# Sus scrofa XP_020932204.1, myotilin isoform X1

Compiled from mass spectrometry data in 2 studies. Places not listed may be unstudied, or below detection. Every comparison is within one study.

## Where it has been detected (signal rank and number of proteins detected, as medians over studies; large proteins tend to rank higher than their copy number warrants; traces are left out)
• triceps brachii muscle; no. 100 of 950 (1 study)
• biceps femoris muscle; no. 120 of 910 (1 study)
• skeletal muscle; no. 360 of 1800 (2 studies, 130 to 580)
• heart; no. 1100 of 1700 (1 study)
• skeletal muscle (thigh); no. 1100 of 1700 (1 study)